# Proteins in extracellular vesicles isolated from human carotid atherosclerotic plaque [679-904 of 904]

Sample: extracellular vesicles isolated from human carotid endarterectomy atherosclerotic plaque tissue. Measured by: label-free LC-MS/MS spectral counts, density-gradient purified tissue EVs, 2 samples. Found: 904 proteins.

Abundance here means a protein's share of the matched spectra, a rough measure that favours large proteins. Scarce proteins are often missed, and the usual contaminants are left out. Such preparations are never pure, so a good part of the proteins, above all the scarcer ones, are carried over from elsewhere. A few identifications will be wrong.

Junctional adhesion molecule A (F11R): 0.024%, known location: cell junction and tight junction; Ras-related C3 botulinum toxin substrate 1 (RAC1): 0.024%, known location: cell membrane and melanosome; Decorin (DCN): 0.024%, known location: secreted and extracellular space; Leukocyte elastase inhibitor (SERPINB1): 0.024%, known location: secreted and cytoplasm; Immunoglobulin superfamily member 8 (IGSF8): 0.024%, known location: cell membrane; C-type mannose receptor 2 (MRC2): 0.024%, known location: membrane; Fibulin-1 (FBLN1): 0.024%, known location: secreted and extracellular space; Phosphatidylinositol 5-phosphate 4-kinase type-2 alpha (PIP4K2A): 0.024%, known location: cell membrane and nucleus; Translocon-associated protein subunit delta (SSR4): 0.024%, known location: endoplasmic reticulum; Aldo-keto reductase family 1 member A1 (AKR1A1): 0.024%, known location: cytoplasm and cytosol; CD63 antigen (CD63): 0.024%, known location: cell membrane and lysosome; Ras-related protein Rab-6A (RAB6A): 0.024%, known location: Golgi and cytoplasmic vesicle.
Integrin alpha-2 (ITGA2): 0.024%, known location: membrane; Charged multivesicular body protein 1a (CHMP1A): 0.024%, known location: cytoplasm and endosome membrane; Charged multivesicular body protein 3 (CHMP3): 0.024%, known location: cytoplasm and cytosol; Lysosomal alpha-glucosidase (GAA): 0.024%, known location: lysosome; NADP-dependent malic enzyme (ME1): 0.024%, known location: cytoplasm; Stabilin-1 (STAB1): 0.024%, known location: membrane; Neuroplastin (NPTN): 0.024%, known location: cell membrane and postsynaptic density; Elongation factor 1-beta (EEF1B2): 0.024%; Myotrophin (MTPN): 0.024%, known location: cytoplasm and nucleus; Cystatin-B (CSTB): 0.024%, known location: cytoplasm and nucleus; Regulator of G-protein signaling 19 (RGS19): 0.024%, known location: membrane; Coronin-1A (CORO1A): 0.024%, known location: cytoplasm and cytoskeleton.
Large ribosomal subunit protein uL5 (RPL11): 0.024%, known location: nucleus and nucleolus; Ribonuclease inhibitor (RNH1): 0.024%, known location: cytoplasm and nucleus; Caveolae-associated protein 3 (CAVIN3): 0.024%, known location: cytoplasm and membrane; CDP-diacylglycerol--inositol 3-phosphatidyltransferase (CDIPT): 0.024%, known location: endoplasmic reticulum and cell membrane; Copine-2 (CPNE2): 0.024%, known location: cytoplasm and nucleus; Ras-related protein Rab-13 (RAB13): 0.024%, known location: cell membrane and cytoplasmic vesicle membrane; Ras-related protein Ral-A (RALA): 0.024%, known location: cell membrane and cleavage furrow; Protein S100-A13 (S100A13): 0.024%, known location: cytoplasm and secreted; Actin-related protein 2/3 complex subunit 1B (ARPC1B): 0.024%, known location: cytoplasm and cytoskeleton; Small ribosomal subunit protein eS26 (RPS26): 0.024%, known location: cytoplasm and cytosol; Protein Niban 2 (NIBAN2): 0.024%, known location: cytoplasm and cytosol; Translocon-associated protein subunit alpha (SSR1): 0.024%, known location: endoplasmic reticulum.
Receptor-type tyrosine-protein phosphatase eta (PTPRJ): 0.024%, known location: cell membrane and cell projection; Collagen alpha-2(IV) chain (COL4A2): 0.024%, known location: secreted and extracellular space; Prothymosin alpha (PTMA): 0.024%, known location: nucleus; Lymphocyte function-associated antigen 3 (CD58): 0.024%, known location: cell membrane; Inhibitor of nuclear factor kappa-B kinase-interacting protein (IKBIP): 0.024%, known location: endoplasmic reticulum; Protein ERGIC-53 (LMAN1): 0.024%, known location: endoplasmic reticulum and Golgi; Transmembrane emp24 domain-containing protein 4 (TMED4): 0.024%, known location: endoplasmic reticulum; Glypican-4 (GPC4): 0.024%, known location: cell membrane and secreted; Alpha-aminoadipic semialdehyde dehydrogenase (ALDH7A1): 0.023%, known location: cytoplasm and cytosol; GDH/6PGL endoplasmic bifunctional protein (H6PD): 0.023%, known location: endoplasmic reticulum; Amine oxidase [flavin-containing] B (MAOB): 0.023%, known location: mitochondrion; Acyl-coenzyme A thioesterase MBLAC2 (MBLAC2): 0.023%, known location: endoplasmic reticulum and cell membrane.
Thioredoxin reductase 1, cytoplasmic (TXNRD1): 0.023%, known location: cytoplasm and nucleus; Eukaryotic translation initiation factor 3 subunit L (EIF3L): 0.023%, known location: cytoplasm; Nicotinamide phosphoribosyltransferase (NAMPT): 0.023%, known location: nucleus and cytoplasm; Periplakin (PPL): 0.023%, known location: cell junction and desmosome; Gap junction alpha-1 protein (GJA1): 0.023%, known location: cell membrane and cell junction; Alkaline phosphatase, tissue-nonspecific isozyme (ALPL): 0.023%, known location: cell membrane and extracellular vesicle membrane; Phosphatidylinositol transfer protein alpha isoform (PITPNA): 0.023%, known location: cytoplasm and nucleus; Fructose-bisphosphate aldolase C (ALDOC): 0.023%; Protein EFR3 homolog A (EFR3A): 0.023%, known location: cell membrane and cytoplasm; 26S proteasome regulatory subunit 4 (PSMC1): 0.023%, known location: cytoplasm and nucleus; Plexin-A2 (PLXNA2): 0.023%, known location: cell membrane; Plasma membrane calcium-transporting ATPase 1 (ATP2B1): 0.023%, known location: cell membrane and basolateral cell membrane.
2',3'-cyclic-nucleotide 3'-phosphodiesterase (CNP): 0.023%, known location: membrane and melanosome; Dipeptidyl peptidase 3 (DPP3): 0.023%, known location: cytoplasm and cytosol; Protein eva-1 homolog B (EVA1B): 0.023%, known location: membrane; ERO1-like protein alpha (ERO1A): 0.023%, known location: endoplasmic reticulum and Golgi; Calpastatin (CAST): 0.023%; ATP-citrate synthase (ACLY): 0.023%, known location: cytoplasm and cytosol; Long-chain-fatty-acid--CoA ligase 1 (ACSL1): 0.023%, known location: mitochondrion and peroxisome; Fatty acid synthase (FASN): 0.023%, known location: cytoplasm and melanosome; Protein 4.1 (EPB41): 0.023%, known location: cytoplasm and cytoskeleton; Echinoderm microtubule-associated protein-like 1 (EML1): 0.023%, known location: cytoplasm and perinuclear region; Caveolin-2 (CAV2): 0.023%, known location: nucleus and cytoplasm; DCC-interacting protein 13-alpha (APPL1): 0.023%, known location: early endosome membrane and nucleus.
Phosphoglucomutase-like protein 5 (PGM5): 0.023%, known location: cell junction and adherens junction; Neural cell adhesion molecule 1 (NCAM1): 0.023%, known location: cell membrane and secreted; Fatty acid-binding protein, heart (FABP3): 0.023%, known location: cytoplasm; Neprilysin (MME): 0.023%, known location: cell membrane; Mitogen-activated protein kinase 1 (MAPK1): 0.023%, known location: cytoplasm and cytoskeleton; Small ribosomal subunit protein eS4, X isoform (RPS4X): 0.023%, known location: cytoplasm and nucleus; Carboxypeptidase Q (CPQ): 0.023%, known location: endoplasmic reticulum and Golgi; Integrin alpha-11 (ITGA11): 0.023%, known location: membrane; Dystroglycan 1 (DAG1): 0.023%, known location: secreted and extracellular space; Kinesin light chain 1 (KLC1): 0.023%, known location: cell projection and growth cone; Heat shock protein beta-6 (HSPB6): 0.023%, known location: cytoplasm and nucleus; 6-phosphogluconolactonase (PGLS): 0.023%, known location: cytoplasm.
T-complex protein 1 subunit delta (CCT4): 0.023%, known location: cytoplasm and melanosome; Very-long-chain 3-oxoacyl-CoA reductase (HSD17B12): 0.023%, known location: endoplasmic reticulum; Endoplasmic reticulum resident protein 44 (ERP44): 0.023%, known location: endoplasmic reticulum; Actin-related protein 2/3 complex subunit 2 (ARPC2): 0.023%, known location: cytoplasm and cytoskeleton; Reticulocalbin-1 (RCN1): 0.023%, known location: endoplasmic reticulum; NSFL1 cofactor p47 (NSFL1C): 0.023%, known location: nucleus and Golgi; Insulin receptor (INSR): 0.023%, known location: cell membrane and late endosome; Atrial natriuretic peptide receptor 1 (NPR1): 0.023%, known location: membrane; Sialoadhesin (SIGLEC1): 0.023%, known location: cell membrane and secreted; Endothelin-converting enzyme 1 (ECE1): 0.023%, known location: cell membrane; D-3-phosphoglycerate dehydrogenase (PHGDH): 0.023%; Beta-galactosidase (GLB1): 0.023%, known location: lysosome and cytoplasm.
Ubiquitin carboxyl-terminal hydrolase 5 (USP5): 0.023%, known location: cytoplasm and stress granule; Stress-induced-phosphoprotein 1 (STIP1): 0.023%, known location: cytoplasm and nucleus; Collectin-12 (COLEC12): 0.023%, known location: membrane; Proliferation-associated protein 2G4 (PA2G4): 0.023%, known location: cytoplasm and nucleus; Epoxide hydrolase 1 (EPHX1): 0.023%, known location: microsome membrane and endoplasmic reticulum; Adenylyl cyclase-associated protein 2 (CAP2): 0.023%, known location: cell membrane; Adenosylhomocysteinase (AHCY): 0.023%, known location: cytoplasm and melanosome; Vesicle-fusing ATPase (NSF): 0.023%, known location: cytoplasm; Malate dehydrogenase, mitochondrial (MDH2): 0.023%, known location: mitochondrion; Arginine--tRNA ligase, cytoplasmic (RARS1): 0.023%, known location: cytoplasm and cytosol; Inositol 1,4,5-trisphosphate-gated calcium channel ITPR1 (ITPR1): 0.023%, known location: endoplasmic reticulum and cytoplasmic vesicle; Anoctamin-1 (ANO1): 0.023%, known location: apical cell membrane and presynapse.
Kinectin (KTN1): 0.023%, known location: endoplasmic reticulum; Nephronectin (NPNT): 0.023%, known location: secreted and extracellular space; Receptor-type tyrosine-protein phosphatase alpha (PTPRA): 0.023%, known location: cell membrane and cell junction; Stress-70 protein, mitochondrial (HSPA9): 0.023%, known location: mitochondrion and nucleus; Nck-associated protein 1 (NCKAP1): 0.023%, known location: cell membrane and cell projection; Tryptophan--tRNA ligase, cytoplasmic (WARS1): 0.018%, known location: cytoplasm; Complement C1s subcomponent (C1S): 0.018%, known location: secreted and cell surface; Calcium-activated potassium channel subunit alpha-1 (KCNMA1): 0.018%, known location: cell membrane; Roundabout homolog 1 (ROBO1): 0.018%, known location: cell membrane and cell projection; Sulfide:quinone oxidoreductase, mitochondrial (SQOR): 0.018%, known location: mitochondrion; Mth938 domain-containing protein (AAMDC): 0.018%, known location: cytoplasm; Proteasome subunit beta type-5 (PSMB5): 0.018%, known location: cytoplasm and nucleus.
Lipoma-preferred partner (LPP): 0.018%, known location: nucleus and cytoplasm; Ezrin (EZR): 0.018%, known location: apical cell membrane and cell projection; Matrix-remodeling-associated protein 7 (MXRA7): 0.018%, known location: membrane; CD302 antigen (CD302): 0.018%, known location: membrane and cell projection; Ras-related protein R-Ras2 (RRAS2): 0.018%, known location: cell membrane and Golgi; Adenylate kinase isoenzyme 1 (AK1): 0.018%, known location: cytoplasm; Protein sidekick-1 (SDK1): 0.018%, known location: cell membrane and synapse; Calpain-1 catalytic subunit (CAPN1): 0.018%, known location: cytoplasm and cell membrane; Syntaxin-8 (STX8): 0.018%, known location: membrane; Ragulator complex protein LAMTOR2 (LAMTOR2): 0.018%, known location: late endosome membrane and lysosome; Transmembrane emp24 domain-containing protein 7 (TMED7): 0.018%, known location: endoplasmic reticulum and Golgi; Tubulin alpha-4A chain (TUBA4A): 0.018%, known location: cytoplasm and cytoskeleton.
Leukocyte surface antigen CD47 (CD47): 0.018%, known location: cell membrane; V-type proton ATPase subunit G 1 (ATP6V1G1): 0.018%, known location: apical cell membrane; Eukaryotic translation initiation factor 5A-1 (EIF5A): 0.018%, known location: cytoplasm and nucleus; Calcium/calmodulin-dependent protein kinase type II subunit delta (CAMK2D): 0.018%, known location: cell membrane and sarcolemma; Contactin-4 (CNTN4): 0.018%, known location: cell membrane and secreted; Vesicular integral-membrane protein VIP36 (LMAN2): 0.018%, known location: endoplasmic reticulum and Golgi; Scavenger receptor class A member 5 (SCARA5): 0.018%, known location: cell membrane; Triokinase/FMN cyclase (TKFC): 0.018%; Septin-9 (SEPTIN9): 0.018%, known location: cytoplasm and cytoskeleton; Argininosuccinate synthase (ASS1): 0.018%, known location: cytoplasm and cytosol; Phospholipid scramblase 4 (PLSCR4): 0.018%, known location: cell membrane and nucleus; Calpain-5 (CAPN5): 0.018%.
Perilipin-3 (PLIN3): 0.018%, known location: lipid droplet and endosome membrane; Aldehyde dehydrogenase family 16 member A1 (ALDH16A1): 0.018%; Calcium homeostasis modulator protein 5 (CALHM5): 0.018%, known location: membrane; Mannose-1-phosphate guanylyltransferase regulatory subunit alpha (GMPPA): 0.018%, known location: cytoplasm; Cathepsin Z (CTSZ): 0.018%, known location: lysosome; Laminin subunit beta-1 (LAMB1): 0.018%, known location: secreted and extracellular space; Kin of IRRE-like protein 1 (KIRREL1): 0.018%, known location: cell membrane; Sorbitol dehydrogenase (SORD): 0.018%, known location: mitochondrion and cell projection; PDZ and LIM domain protein 7 (PDLIM7): 0.018%, known location: cytoplasm and cytoskeleton; Obg-like ATPase 1 (OLA1): 0.018%, known location: cytoplasm and nucleus; Vesicle transport through interaction with t-SNAREs homolog 1B (VTI1B): 0.018%, known location: early endosome membrane and late endosome membrane; 28 kDa heat- and acid-stable phosphoprotein (PDAP1): 0.018%.
Inorganic pyrophosphatase (PPA1): 0.018%, known location: cytoplasm; Discoidin domain-containing receptor 2 (DDR2): 0.018%, known location: cell membrane; Serpin B9 (SERPINB9): 0.018%, known location: cytoplasm; Glycerol-3-phosphate dehydrogenase [NAD(+)], cytoplasmic (GPD1): 0.018%, known location: cytoplasm; Epidermal growth factor receptor (EGFR): 0.018%, known location: cell membrane and endoplasmic reticulum; Glutamine synthetase (GLUL): 0.018%, known location: cytoplasm and cytosol; Protein kinase C and casein kinase substrate in neurons protein 2 (PACSIN2): 0.018%, known location: cytoplasm and cytoskeleton; Heterogeneous nuclear ribonucleoprotein K (HNRNPK): 0.018%, known location: cytoplasm and nucleus; Betaine--homocysteine S-methyltransferase 1 (BHMT): 0.018%, known location: cytoplasm and cytosol; AP-2 complex subunit beta (AP2B1): 0.018%, known location: cell membrane and membrane; Nicotinamide N-methyltransferase (NNMT): 0.018%, known location: cytoplasm; Tropomyosin alpha-4 chain (TPM4): 0.018%, known location: cytoplasm and cytoskeleton.
Na(+)/H(+) exchange regulatory cofactor NHE-RF1 (NHERF1): 0.018%, known location: cytoplasm and apical cell membrane; Thioredoxin (TXN): 0.018%, known location: nucleus and cytoplasm; Xaa-Pro aminopeptidase 1 (XPNPEP1): 0.018%, known location: cytoplasm and cytosol; Tubulin beta-2A chain (TUBB2A): 0.018%, known location: cytoplasm and cytoskeleton; Perilipin-4 (PLIN4): 0.018%, known location: cell membrane and cytoplasm; Carboxypeptidase M (CPM): 0.018%, known location: cell membrane; Glutathione S-transferase Mu 3 (GSTM3): 0.018%, known location: cytoplasm; 26S proteasome regulatory subunit 10B (PSMC6): 0.018%, known location: cytoplasm and nucleus; Sorting nexin-9 (SNX9): 0.018%, known location: cytoplasmic vesicle membrane and cell membrane; 4-hydroxyphenylpyruvate dioxygenase (HPD): 0.018%, known location: cytoplasm and endoplasmic reticulum; Receptor-type tyrosine-protein phosphatase S (PTPRS): 0.018%, known location: cell membrane and cell projection; Dehydrogenase/reductase SDR family member 6 (BDH2): 0.018%, known location: cytoplasm.
Glycogen debranching enzyme (AGL): 0.018%, known location: cytoplasm; Paralemmin-1 (PALM): 0.018%, known location: cell membrane and cell projection; Acyl-CoA-binding protein (DBI): 0.018%, known location: endoplasmic reticulum and Golgi; Intercellular adhesion molecule 3 (ICAM3): 0.018%, known location: membrane; Stathmin (STMN1): 0.018%, known location: cytoplasm and cytoskeleton; 26S proteasome non-ATPase regulatory subunit 13 (PSMD13): 0.018%; Nuclear migration protein nudC (NUDC): 0.018%, known location: cytoplasm and cytoskeleton; Sorting nexin-5 (SNX5): 0.018%, known location: endosome and early endosome; Beta-enolase (ENO3): 0.018%, known location: cytoplasm; Ras-related protein Rab-4B (RAB4B): 0.018%, known location: cell membrane and early endosome membrane; Plexin-B1 (PLXNB1): 0.018%, known location: cell membrane and secreted; Importin-7 (IPO7): 0.018%, known location: cytoplasm and nucleus.
Tissue alpha-L-fucosidase (FUCA1): 0.018%, known location: lysosome; cAMP-dependent protein kinase catalytic subunit alpha (PRKACA): 0.018%, known location: cytoplasm and cell membrane; Proteasome activator complex subunit 2 (PSME2): 0.018%; Receptor-type tyrosine-protein phosphatase gamma (PTPRG): 0.018%, known location: membrane; Glutathione S-transferase theta-1 (GSTT1): 0.018%, known location: cytoplasm; Serine hydroxymethyltransferase, cytosolic (SHMT1): 0.018%, known location: cytoplasm; E3 ubiquitin-protein ligase NEDD4 (NEDD4): 0.018%, known location: cytoplasm and nucleus; Cysteine--tRNA ligase, cytoplasmic (CARS1): 0.018%, known location: cytoplasm; Proteasome subunit alpha type-6 (PSMA6): 0.018%, known location: cytoplasm and nucleus; SPARC-like protein 1 (SPARCL1): 0.018%, known location: secreted and extracellular space; Lysine--tRNA ligase (KARS1): 0.018%, known location: cytoplasm and cytosol; Mammalian ependymin-related protein 1 (EPDR1): 0.018%, known location: lysosome and secreted.
COP9 signalosome complex subunit 4 (COPS4): 0.018%, known location: cytoplasm and nucleus; Large ribosomal subunit protein eL22 (RPL22): 0.018%, known location: cytoplasm; Asparagine--tRNA ligase, cytoplasmic (NARS1): 0.018%, known location: cytoplasm; Transcriptional activator protein Pur-alpha (PURA): 0.018%, known location: nucleus; Bone marrow stromal antigen 2 (BST2): 0.018%, known location: Golgi and cell membrane; 26S proteasome non-ATPase regulatory subunit 2 (PSMD2): 0.018%; Staphylococcal nuclease domain-containing protein 1 (SND1): 0.018%, known location: cytoplasm and nucleus; Claudin domain-containing protein 1 (CLDND1): 0.018%, known location: cell junction and tight junction; Rho-associated protein kinase 1 (ROCK1): 0.018%, known location: cytoplasm and cytoskeleton; Carbonic anhydrase 3 (CA3): 0.018%, known location: cytoplasm; von Willebrand factor A domain-containing protein 5A (VWA5A): 0.018%; Citrate synthase, mitochondrial (CS): 0.018%, known location: mitochondrion.
Galactose mutarotase (GALM): 0.018%, known location: cytoplasm; V-type proton ATPase subunit C 1 (ATP6V1C1): 0.018%, known location: cytoplasmic vesicle and secretory vesicle; Bifunctional phosphoribosylaminoimidazole carboxylase/phosphoribosylaminoimidazole succinocarboxamide synthetase (PAICS): 0.018%; Alpha-2-macroglobulin receptor-associated protein (LRPAP1): 0.018%, known location: rough endoplasmic reticulum lumen and endoplasmic reticulum; Adapter molecule crk (CRK): 0.018%, known location: cytoplasm and cell membrane; Peroxisomal multifunctional enzyme type 2 (HSD17B4): 0.018%, known location: peroxisome; Aminoacylase-1 (ACY1): 0.018%, known location: cytoplasm; Prostaglandin reductase 1 (PTGR1): 0.018%, known location: cytoplasm; T-cell immunomodulatory protein (ITFG1): 0.018%, known location: secreted and membrane; Pre-B-cell leukemia transcription factor-interacting protein 1 (PBXIP1): 0.018%, known location: cytoplasm and cytoskeleton.